## ART5 (Ecto-ADP-ribosyltransferase 5) in Bos taurus

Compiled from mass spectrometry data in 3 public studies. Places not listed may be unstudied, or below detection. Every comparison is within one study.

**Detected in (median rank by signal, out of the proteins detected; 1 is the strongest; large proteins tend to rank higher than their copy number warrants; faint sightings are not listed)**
peripheral blood lymphocytes; #710 of 1900 (1 study)

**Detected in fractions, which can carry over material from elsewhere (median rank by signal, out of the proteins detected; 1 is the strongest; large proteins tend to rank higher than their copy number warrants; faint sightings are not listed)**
blood serum, filter-retained particles; #140 of 1100 (1 study)

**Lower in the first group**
heat inactivation after EV depletion vs no heat inactivation — small extracellular vesicles isolated by ultracentrifugation from foetal bovine serum — 2.7× (n=3)